## NUP160 (Nucleoporin 160), Sus scrofa [F1SIF8]

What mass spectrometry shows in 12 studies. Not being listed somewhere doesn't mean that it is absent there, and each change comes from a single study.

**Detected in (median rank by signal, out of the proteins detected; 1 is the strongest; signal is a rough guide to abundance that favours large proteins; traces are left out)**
- artery; rank 620 of 2100 (1 study)
- granulosa cells; rank 980 of 3700 (2 studies, 250 to 1700)
- pancreatic ductal organoids; rank 2400 of 8300 (1 study)
- anterior pituitary cells; rank 2300 of 6400 (1 study)
- peripheral blood mononuclear cells; rank 1600 of 2800 (1 study)
- endometrium; rank 2100 of 5100 (1 study)
- cecum; rank 2000 of 3500 (1 study)
- liver; rank 3000 of 5600 (1 study)
- lung; rank 3200 of 6100 (1 study)
- lung; rank 3100 of 4600 (1 study)
- pancreas; rank 3700 of 6000 (1 study)